## wus – DnaJ homolog subfamily C member 22 in Drosophila melanogaster

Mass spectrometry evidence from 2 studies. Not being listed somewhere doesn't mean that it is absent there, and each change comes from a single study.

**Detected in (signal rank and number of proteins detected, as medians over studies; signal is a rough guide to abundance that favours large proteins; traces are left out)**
male accessory gland  #980 of 1600 (1 study)

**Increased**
RpS3 heterozygous mutant vs wild type — wing imaginal discs of third-instar larvae of Drosophila melanogaster — 1.7× (n=3)

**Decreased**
additional heterozygous Xrp1 M2-73 mutation vs RpS3 heterozygous mutant alone — wing imaginal discs of third-instar larvae of Drosophila melanogaster — 1.8× (n=3)